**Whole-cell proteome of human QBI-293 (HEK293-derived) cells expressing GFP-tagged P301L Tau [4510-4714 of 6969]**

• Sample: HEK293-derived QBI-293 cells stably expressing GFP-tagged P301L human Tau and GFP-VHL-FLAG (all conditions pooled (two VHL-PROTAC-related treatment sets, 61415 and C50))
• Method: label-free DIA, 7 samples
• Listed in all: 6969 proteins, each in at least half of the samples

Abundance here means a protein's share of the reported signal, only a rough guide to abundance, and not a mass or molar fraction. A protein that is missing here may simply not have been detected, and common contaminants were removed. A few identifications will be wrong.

| rank | gene | accession | protein name | share (ppm) | found in |
| --- | --- | --- | --- | --- | --- |
| 4510 | TPPP | O94811 | Tubulin polymerization-promoting protein | 17 | 7/7 |
| 4511 | PIP4K2B | P78356 | Phosphatidylinositol 5-phosphate 4-kinase type-2 beta | 17 | 7/7 |
| 4512 | RASAL2 | Q9UJF2 | Ras GTPase-activating protein nGAP | 17 | 7/7 |
| 4513 | HSPA13 | P48723 | Heat shock 70 kDa protein 13 | 17 | 7/7 |
| 4514 | DNAJC1 | Q96KC8 | DnaJ homolog subfamily C member 1 | 17 | 7/7 |
| 4515 | FDX2 | Q6P4F2 | Ferredoxin-2, mitochondrial | 17 | 7/7 |
| 4516 | OSBPL5 | Q9H0X9 | Oxysterol-binding protein-related protein 5 | 17 | 7/7 |
| 4517 | RNF185 | Q96GF1 | E3 ubiquitin-protein ligase RNF185 | 17 | 7/7 |
| 4518 | RBM15B | Q8NDT2 | Putative RNA-binding protein 15B | 17 | 7/7 |
| 4519 | GPX1 | P07203 | Glutathione peroxidase 1 | 17 | 7/7 |
| 4520 | METTL2B/METTL2A | Q6P1Q9 | tRNA N(3)-cytidine methyltransferase METTL2B | 17 | 7/7 |
| 4521 | UBE2Q1 | Q7Z7E8 | Ubiquitin-conjugating enzyme E2 Q1 | 17 | 7/7 |
| 4522 | DAGLB | Q8NCG7 | Diacylglycerol lipase-beta | 17 | 7/7 |
| 4523 | MCUB | Q9NWR8 | Calcium uniporter regulatory subunit MCUb, mitochondrial | 17 | 7/7 |
| 4524 | FRMD8 | Q9BZ67 | FERM domain-containing protein 8 | 17 | 7/7 |
| 4525 | STK38 | Q15208 | Serine/threonine-protein kinase 38 | 17 | 7/7 |
| 4526 | UBR1 | Q8IWV7 | E3 ubiquitin-protein ligase UBR1 | 17 | 7/7 |
| 4527 | GGACT | Q9BVM4 | Gamma-glutamylaminecyclotransferase | 17 | 7/7 |
| 4528 | INTS5 | Q6P9B9 | Integrator complex subunit 5 | 17 | 7/7 |
| 4529 | LRRC57 | Q8N9N7 | Leucine-rich repeat-containing protein 57 | 17 | 7/7 |
| 4530 | MIEF1 | Q9NQG6 | Mitochondrial dynamics protein MIEF1 | 17 | 7/7 |
| 4531 | CRADD | P78560 | Death domain-containing protein CRADD | 17 | 7/7 |
| 4532 | RGS19 | P49795 | Regulator of G-protein signaling 19 | 17 | 7/7 |
| 4533 | OBSL1 | O75147 | Obscurin-like protein 1 | 17 | 7/7 |
| 4534 | FBXO17 | Q96EF6 | F-box only protein 17 | 17 | 7/7 |
| 4535 | BPHL | Q86WA6 | Serine hydrolase BPHL | 17 | 7/7 |
| 4536 | CPTP | Q5TA50 | Ceramide-1-phosphate transfer protein | 17 | 7/7 |
| 4537 | CNOT11 | Q9UKZ1 | CCR4-NOT transcription complex subunit 11 | 16 | 7/7 |
| 4538 | RTN4IP1 | Q8WWV3 | NAD(P)H oxidoreductase RTN4IP1, mitochondrial | 16 | 7/7 |
| 4539 | COMMD5 | Q9GZQ3 | COMM domain-containing protein 5 | 16 | 7/7 |
| 4540 | IQGAP3 | Q86VI3 | Ras GTPase-activating-like protein IQGAP3 | 16 | 7/7 |
| 4541 | KLHL11 | Q9NVR0 | Kelch-like protein 11 | 16 | 7/7 |
| 4542 | MELTF | P08582 | Melanotransferrin | 16 | 7/7 |
| 4543 | Q6ZSR9 | Q6ZSR9 | Uncharacterized protein FLJ45252 | 16 | 7/7 |
| 4544 | EPHA4 | P54764 | Ephrin type-A receptor 4 | 16 | 7/7 |
| 4545 | FBXL20 | Q96IG2 | F-box/LRR-repeat protein 20 | 16 | 7/7 |
| 4546 | PCCA | P05165 | Propionyl-CoA carboxylase alpha chain, mitochondrial | 16 | 7/7 |
| 4547 | SEC11B/SEC11A | P0C7V7 | Putative signal peptidase complex catalytic subunit SEC11B | 16 | 7/7 |
| 4548 | BUB1B | O60566 | Mitotic checkpoint serine/threonine-protein kinase BUB1 beta | 16 | 7/7 |
| 4549 | SLC25A19 | Q9HC21 | Mitochondrial thiamine pyrophosphate carrier | 16 | 7/7 |
| 4550 | ARHGAP12 | Q8IWW6 | Rho GTPase-activating protein 12 | 16 | 7/7 |
| 4551 | GALE | Q14376 | UDP-glucose 4-epimerase | 16 | 7/7 |
| 4552 | MAN1A1 | P33908 | Mannosyl-oligosaccharide 1,2-alpha-mannosidase IA | 16 | 7/7 |
| 4553 | GGPS1 | O95749 | Geranylgeranyl pyrophosphate synthase | 16 | 7/7 |
| 4554 | TERF2IP | Q9NYB0 | Telomeric repeat-binding factor 2-interacting protein 1 | 16 | 7/7 |
| 4555 | SPCS1 | Q9Y6A9 | Signal peptidase complex subunit 1 | 16 | 7/7 |
| 4556 | ASAP1 | Q9ULH1 | Arf-GAP with SH3 domain, ANK repeat and PH domain-containing protein 1 | 16 | 7/7 |
| 4557 | SLC23A2 | Q9UGH3 | Solute carrier family 23 member 2 | 16 | 7/7 |
| 4558 | FOXRED1 | Q96CU9 | FAD-dependent oxidoreductase domain-containing protein 1 | 16 | 7/7 |
| 4559 | SEL1L | Q9UBV2 | Protein sel-1 homolog 1 | 16 | 7/7 |
| 4560 | KDM4A | O75164 | Lysine-specific demethylase 4A | 16 | 7/7 |
| 4561 | MRPL33 | O75394 | Large ribosomal subunit protein bL33m | 16 | 7/7 |
| 4562 | MBD2 | Q9UBB5 | Methyl-CpG-binding domain protein 2 | 16 | 7/7 |
| 4563 | PRDM10 | Q9NQV6 | PR domain zinc finger protein 10 | 16 | 7/7 |
| 4564 | STK10 | O94804 | Serine/threonine-protein kinase 10 | 16 | 7/7 |
| 4565 | RBMX2 | Q9Y388 | RNA-binding motif protein, X-linked 2 | 16 | 7/7 |
| 4566 | DST | Q03001 | Dystonin | 16 | 7/7 |
| 4567 | AMZ2 | Q86W34 | Archaemetzincin-2 | 16 | 7/7 |
| 4568 | BCAR1 | P56945 | Breast cancer anti-estrogen resistance protein 1 | 16 | 7/7 |
| 4569 | GPC6 | Q9Y625 | Glypican-6 | 16 | 7/7 |
| 4570 | SUN1 | O94901 | SUN domain-containing protein 1 | 16 | 7/7 |
| 4571 | FBXW11/BTRC | Q9UKB1 | F-box/WD repeat-containing protein 11 | 16 | 7/7 |
| 4572 | ATR | Q13535 | Serine/threonine-protein kinase ATR | 16 | 7/7 |
| 4573 | SCRN2 | Q96FV2 | Secernin-2 | 16 | 7/7 |
| 4574 | TNS3 | Q68CZ2 | Tensin-3 | 16 | 7/7 |
| 4575 | PPP1R9A | Q9ULJ8 | Neurabin-1 | 16 | 7/7 |
| 4576 | IMPA2 | O14732 | Inositol monophosphatase 2 | 16 | 7/7 |
| 4577 | PTCD2 | Q8WV60 | Pentatricopeptide repeat-containing protein 2, mitochondrial | 16 | 7/7 |
| 4578 | PPP6R1 | Q9UPN7 | Serine/threonine-protein phosphatase 6 regulatory subunit 1 | 16 | 7/7 |
| 4579 | GALNT11 | Q8NCW6 | Polypeptide N-acetylgalactosaminyltransferase 11 | 16 | 7/7 |
| 4580 | SNX15 | Q9NRS6 | Sorting nexin-15 | 16 | 7/7 |
| 4581 | CFAP36 | Q96G28 | Cilia- and flagella-associated protein 36 | 16 | 7/7 |
| 4582 | PPP1R21 | Q6ZMI0 | Protein phosphatase 1 regulatory subunit 21 | 16 | 7/7 |
| 4583 | GSE1 | Q14687 | Genetic suppressor element 1 | 16 | 7/7 |
| 4584 | CEP85 | Q6P2H3 | Centrosomal protein of 85 kDa | 16 | 7/7 |
| 4585 | ARHGEF11 | O15085 | Rho guanine nucleotide exchange factor 11 | 16 | 7/7 |
| 4586 | CNPY4 | Q8N129 | Protein canopy homolog 4 | 16 | 7/7 |
| 4587 | ENDOG | Q14249 | Endonuclease G, mitochondrial | 16 | 7/7 |
| 4588 | EHBP1L1 | Q8N3D4 | EH domain-binding protein 1-like protein 1 | 16 | 7/7 |
| 4589 | ATG101 | Q9BSB4 | Autophagy-related protein 101 | 16 | 7/7 |
| 4590 | MTF2 | Q9Y483 | Metal-response element-binding transcription factor 2 | 16 | 7/7 |
| 4591 | SIKE1 | Q9BRV8 | Suppressor of IKBKE 1 | 16 | 7/7 |
| 4592 | TBC1D10A | Q9BXI6 | TBC1 domain family member 10A | 16 | 7/7 |
| 4593 | FNTA | P49354 | Protein farnesyltransferase/geranylgeranyltransferase type-1 subunit alpha | 16 | 7/7 |
| 4594 | CREBBP | Q92793 | CREB-binding protein | 16 | 7/7 |
| 4595 | ARHGAP21 | Q5T5U3 | Rho GTPase-activating protein 21 | 16 | 7/7 |
| 4596 | CHD8 | Q9HCK8 | Chromodomain-helicase-DNA-binding protein 8 | 16 | 7/7 |
| 4597 | PEX3 | P56589 | Peroxisomal biogenesis factor 3 | 16 | 7/7 |
| 4598 | NDUFAF5 | Q5TEU4 | Arginine-hydroxylase NDUFAF5, mitochondrial | 16 | 7/7 |
| 4599 | SALL2 | Q9Y467 | Sal-like protein 2 | 16 | 7/7 |
| 4600 | TWNK | Q96RR1 | Twinkle mtDNA helicase | 16 | 7/7 |
| 4601 | BTBD2 | Q9BX70 | BTB/POZ domain-containing protein 2 | 16 | 7/7 |
| 4602 | SESN3 | P58005 | Sestrin-3 | 16 | 7/7 |
| 4603 | TAB2 | Q9NYJ8 | TGF-beta-activated kinase 1 and MAP3K7-binding protein 2 | 16 | 7/7 |
| 4604 | MAP9 | Q49MG5 | Microtubule-associated protein 9 | 16 | 7/7 |
| 4605 | CBX2 | Q14781 | Chromobox protein homolog 2 | 16 | 7/7 |
| 4606 | MTMR12 | Q9C0I1 | Myotubularin-related protein 12 | 16 | 7/7 |
| 4607 | CPNE2 | Q96FN4 | Copine-2 | 16 | 7/7 |
| 4608 | VPS8 | Q8N3P4 | Vacuolar protein sorting-associated protein 8 homolog | 16 | 7/7 |
| 4609 | ESPL1 | Q14674 | Separin | 16 | 7/7 |
| 4610 | NOL8 | Q76FK4 | Nucleolar protein 8 | 16 | 7/7 |
| 4611 | GPATCH11 | Q8N954 | G patch domain-containing protein 11 | 16 | 7/7 |
| 4612 | SLC1A4 | P43007 | Neutral amino acid transporter A | 16 | 7/7 |
| 4613 | CIAO3 | Q9H6Q4 | Cytosolic iron-sulfur assembly component 3 | 16 | 7/7 |
| 4614 | ATPAF2 | Q8N5M1 | ATP synthase mitochondrial F1 complex assembly factor 2 | 16 | 7/7 |
| 4615 | NUB1 | Q9Y5A7 | NEDD8 ultimate buster 1 | 16 | 7/7 |
| 4616 | AHCTF1 | Q8WYP5 | Protein ELYS | 16 | 7/7 |
| 4617 | TUBGCP6 | Q96RT7 | Gamma-tubulin complex component 6 | 16 | 7/7 |
| 4618 | ORC5 | O43913 | Origin recognition complex subunit 5 | 16 | 7/7 |
| 4619 | RTKN | Q9BST9 | Rhotekin | 16 | 7/7 |
| 4620 | METTL26 | Q96S19 | Methyltransferase-like 26 | 16 | 7/7 |
| 4621 | HLCS | P50747 | Biotin--protein ligase | 16 | 7/7 |
| 4622 | CETN3 | O15182 | Centrin-3 | 16 | 7/7 |
| 4623 | ARMC8 | Q8IUR7 | Armadillo repeat-containing protein 8 | 16 | 7/7 |
| 4624 | MPP2 | Q14168 | MAGUK p55 subfamily member 2 | 16 | 7/7 |
| 4625 | CCNY | Q8ND76 | Cyclin-Y | 16 | 7/7 |
| 4626 | KIDINS220 | Q9ULH0 | Kinase D-interacting substrate of 220 kDa | 16 | 7/7 |
| 4627 | RMND5A | Q9H871 | E3 ubiquitin-protein transferase RMND5A | 16 | 7/7 |
| 4628 | GTF2E1 | P29083 | General transcription factor IIE subunit 1 | 16 | 7/7 |
| 4629 | C4A/C4B | P0C0L4 | Complement C4-A | 16 | 7/7 |
| 4630 | PSTPIP2 | Q9H939 | Proline-serine-threonine phosphatase-interacting protein 2 | 16 | 7/7 |
| 4631 | ESS2 | Q96DF8 | Splicing factor ESS-2 homolog | 16 | 7/7 |
| 4632 | DOCK1 | Q14185 | Dedicator of cytokinesis protein 1 | 16 | 7/7 |
| 4633 | L1RE1 | Q9UN81 | LINE-1 retrotransposable element ORF1 protein | 16 | 7/7 |
| 4634 | SAP130 | Q9H0E3 | Histone deacetylase complex subunit SAP130 | 16 | 7/7 |
| 4635 | SH3GL2 | Q99962 | Endophilin-A1 | 16 | 7/7 |
| 4636 | EPS8 | Q12929 | Epidermal growth factor receptor kinase substrate 8 | 16 | 7/7 |
| 4637 | SERPINF1 | P36955 | Pigment epithelium-derived factor | 16 | 7/7 |
| 4638 | PRMT7 | Q9NVM4 | Protein arginine N-methyltransferase 7 | 16 | 7/7 |
| 4639 | ALKBH4 | Q9NXW9 | Alpha-ketoglutarate-dependent dioxygenase alkB homolog 4 | 16 | 7/7 |
| 4640 | SLC25A4 | P12235 | ADP/ATP translocase 1 | 16 | 7/7 |
| 4641 | COIL | P38432 | Coilin | 16 | 7/7 |
| 4642 | ERGIC2 | Q96RQ1 | Endoplasmic reticulum-Golgi intermediate compartment protein 2 | 16 | 7/7 |
| 4643 | URB2 | Q14146 | Unhealthy ribosome biogenesis protein 2 homolog | 16 | 7/7 |
| 4644 | HPS3 | Q969F9 | BLOC-2 complex member HPS3 | 16 | 7/7 |
| 4645 | PDF | Q9HBH1 | Peptide deformylase, mitochondrial | 16 | 7/7 |
| 4646 | TDP1 | Q9NUW8 | Tyrosyl-DNA phosphodiesterase 1 | 16 | 7/7 |
| 4647 | TDRD7 | Q8NHU6 | Tudor domain-containing protein 7 | 16 | 7/7 |
| 4648 | C1orf198 | Q9H425 | Uncharacterized protein C1orf198 | 16 | 7/7 |
| 4649 | ZNF703 | Q9H7S9 | Zinc finger protein 703 | 16 | 7/7 |
| 4650 | JADE3 | Q92613 | Protein Jade-3 | 15 | 7/7 |
| 4651 | CC2D1B | Q5T0F9 | Coiled-coil and C2 domain-containing protein 1B | 15 | 7/7 |
| 4652 | HSDL1 | Q3SXM5 | Inactive hydroxysteroid dehydrogenase-like protein 1 | 15 | 7/7 |
| 4653 | PRKAA2 | P54646 | 5'-AMP-activated protein kinase catalytic subunit alpha-2 | 15 | 7/7 |
| 4654 | CDC25C | P30307 | M-phase inducer phosphatase 3 | 15 | 7/7 |
| 4655 | ARL15 | Q9NXU5 | ADP-ribosylation factor-like protein 15 | 15 | 7/7 |
| 4656 | RAB5IF | Q9BUV8 | GEL complex subunit OPTI | 15 | 7/7 |
| 4657 | GPR89A/GPR89B | B7ZAQ6 | Golgi pH regulator A | 15 | 7/7 |
| 4658 | GLMN | Q92990 | Glomulin | 15 | 7/7 |
| 4659 | SHKBP1 | Q8TBC3 | SH3KBP1-binding protein 1 | 15 | 7/7 |
| 4660 | PHF3 | Q92576 | PHD finger protein 3 | 15 | 7/7 |
| 4661 | RTL8C | A6ZKI3 | Retrotransposon Gag-like protein 8C | 15 | 6/7 |
| 4662 | RRM2B | Q7LG56 | Ribonucleoside-diphosphate reductase subunit M2 B | 15 | 7/7 |
| 4663 | UBR2 | Q8IWV8 | E3 ubiquitin-protein ligase UBR2 | 15 | 7/7 |
| 4664 | FRA10AC1 | Q70Z53 | Protein FRA10AC1 | 15 | 7/7 |
| 4665 | CXXC1 | Q9P0U4 | CXXC-type zinc finger protein 1 | 15 | 7/7 |
| 4666 | KCTD15 | Q96SI1 | BTB/POZ domain-containing protein KCTD15 | 15 | 7/7 |
| 4667 | KLHL42 | Q9P2K6 | Kelch-like protein 42 | 15 | 7/7 |
| 4668 | SDF4 | Q9BRK5 | 45 kDa calcium-binding protein | 15 | 7/7 |
| 4669 | APTX | Q7Z2E3 | Aprataxin | 15 | 7/7 |
| 4670 | TAF2 | Q6P1X5 | Transcription initiation factor TFIID subunit 2 | 15 | 7/7 |
| 4671 | STBD1 | O95210 | Starch-binding domain-containing protein 1 | 15 | 7/7 |
| 4672 | NUP42 | O15504 | Nucleoporin NUP42 | 15 | 7/7 |
| 4673 | SCAF1 | Q9H7N4 | Splicing factor, arginine/serine-rich 19 | 15 | 7/7 |
| 4674 | PTOV1 | Q86YD1 | Prostate tumor-overexpressed gene 1 protein | 15 | 7/7 |
| 4675 | NCS1 | P62166 | Neuronal calcium sensor 1 | 15 | 7/7 |
| 4676 | CCN2 | P29279 | CCN family member 2 | 15 | 7/7 |
| 4677 | LYRM2 | Q9NU23 | LYR motif-containing protein 2 | 15 | 7/7 |
| 4678 | FADS3 | Q9Y5Q0 | Fatty acid desaturase 3 | 15 | 7/7 |
| 4679 | FYCO1 | Q9BQS8 | FYVE and coiled-coil domain-containing protein 1 | 15 | 7/7 |
| 4680 | INTS11 | Q5TA45 | Integrator complex subunit 11 | 15 | 7/7 |
| 4681 | CHURC1 | Q8WUH1 | Protein Churchill | 15 | 7/7 |
| 4682 | SLC30A9 | Q6PML9 | Proton-coupled zinc antiporter SLC30A9, mitochondrial | 15 | 7/7 |
| 4683 | NSD2 | O96028 | Histone-lysine N-methyltransferase NSD2 | 15 | 7/7 |
| 4684 | VMA22 | Q96NT0 | Vacuolar ATPase assembly protein VMA22 | 15 | 7/7 |
| 4685 | PATZ1 | Q9HBE1 | POZ-, AT hook-, and zinc finger-containing protein 1 | 15 | 7/7 |
| 4686 | SNUPN | O95149 | Snurportin-1 | 15 | 7/7 |
| 4687 | PCYT1A | P49585 | Choline-phosphate cytidylyltransferase A | 15 | 7/7 |
| 4688 | GCAT | O75600 | 2-amino-3-ketobutyrate coenzyme A ligase, mitochondrial | 15 | 7/7 |
| 4689 | CORO1A | P31146 | Coronin-1A | 15 | 7/7 |
| 4690 | MBLAC2 | Q68D91 | Acyl-coenzyme A thioesterase MBLAC2 | 15 | 7/7 |
| 4691 | FERMT1 | Q9BQL6 | Fermitin family homolog 1 | 15 | 7/7 |
| 4692 | ITPR3 | Q14573 | Inositol 1,4,5-trisphosphate-gated calcium channel ITPR3 | 15 | 7/7 |
| 4693 | EMC3 | Q9P0I2 | ER membrane protein complex subunit 3 | 15 | 7/7 |
| 4694 | STK11 | Q15831 | Serine/threonine-protein kinase STK11 | 15 | 7/7 |
| 4695 | VCAN | P13611 | Versican core protein | 15 | 7/7 |
| 4696 | MED27 | Q6P2C8 | Mediator of RNA polymerase II transcription subunit 27 | 15 | 7/7 |
| 4697 | ATG4B | Q9Y4P1 | Cysteine protease ATG4B | 15 | 7/7 |
| 4698 | ZNF318 | Q5VUA4 | Zinc finger protein 318 | 15 | 7/7 |
| 4699 | ISCU | Q9H1K1 | Iron-sulfur cluster assembly enzyme ISCU | 15 | 7/7 |
| 4700 | TRIM47 | Q96LD4 | E3 ubiquitin-protein ligase TRIM47 | 15 | 7/7 |
| 4701 | RALGAPA1 | Q6GYQ0 | Ral GTPase-activating protein subunit alpha-1 | 15 | 7/7 |
| 4702 | TUT1 | Q9H6E5 | Speckle targeted PIP5K1A-regulated poly(A) polymerase | 15 | 7/7 |
| 4703 | GSDME | O60443 | Gasdermin-E | 15 | 7/7 |
| 4704 | MIS18A | Q9NYP9 | Protein Mis18-alpha | 15 | 7/7 |
| 4705 | CARMIL1 | Q5VZK9 | F-actin-uncapping protein LRRC16A | 15 | 7/7 |
| 4706 | DCP2 | Q8IU60 | m7GpppN-mRNA hydrolase | 15 | 7/7 |
| 4707 | MICU1 | Q9BPX6 | Calcium uptake protein 1, mitochondrial | 15 | 7/7 |
| 4708 | MYO9B | Q13459 | Unconventional myosin-IXb | 15 | 7/7 |
| 4709 | EPB41L1 | Q9H4G0 | Band 4.1-like protein 1 | 15 | 7/7 |
| 4710 | DLGAP4 | Q9Y2H0 | Disks large-associated protein 4 | 15 | 7/7 |
| 4711 | ADNP2 | Q6IQ32 | Activity-dependent neuroprotector homeobox protein 2 | 15 | 7/7 |
| 4712 | CALCOCO2 | Q13137 | Calcium-binding and coiled-coil domain-containing protein 2 | 15 | 7/7 |
| 4713 | APLP2 | Q06481 | Amyloid beta precursor like protein 2 | 15 | 7/7 |
| 4714 | AKAP13 | Q12802 | A-kinase anchor protein 13 | 15 | 7/7 |